**YTHDF3 YTH N6-methyladenosine RNA binding protein 3 in Sus scrofa**

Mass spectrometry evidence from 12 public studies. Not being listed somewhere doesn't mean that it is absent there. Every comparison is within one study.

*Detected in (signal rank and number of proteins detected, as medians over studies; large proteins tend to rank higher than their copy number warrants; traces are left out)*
• stomach fundus [rank 570 of 2400 (1 study)]
• anterior pituitary cells [rank 1800 of 6400 (1 study)]
• pancreatic ductal organoids [rank 2100 of 8300 (1 study)]
• ileum [rank 1400 of 3300 (1 study)]
• distal colon [rank 1500 of 3200 (1 study)]
• stomach pylorus [rank 1500 of 3000 (1 study)]
• cecum [rank 1700 of 3500 (1 study)]
• IPEC-J2 cells [rank 1300 of 2000 (1 study)]
• pancreas [rank 2400 of 6500 (2 studies, 2200 to 2600)]
• IPEC-J2 cells (Sus scrofa with Salmonella enterica) [rank 1400 of 2100 (1 study)]
• duodenum [rank 2000 of 3500 (1 study)]
• liver [rank 2600 of 5600 (1 study)]
• pituitary gland [rank 2800 of 6400 (1 study)]
• longissimus dorsi muscle [rank 2900 of 5100 (1 study)]
• heart left ventricle [rank 2500 of 3500 (1 study)]
• lung [rank 2800 of 4600 (1 study)]
• lung [rank 4200 of 6100 (1 study)]